**Os02g0745000 (Os02g0745000 protein), Oryza sativa [Q0DXL7]**

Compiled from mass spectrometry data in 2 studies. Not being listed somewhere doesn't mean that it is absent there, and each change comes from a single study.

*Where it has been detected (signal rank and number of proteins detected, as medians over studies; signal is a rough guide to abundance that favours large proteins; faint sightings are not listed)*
* seedling [rank 1700 of 4200 (1 study)]
* shoot (Oryza sativa with Rhizoctonia solani) [rank 2700 of 4300 (1 study)]
* shoot [rank 2700 of 4300 (1 study)]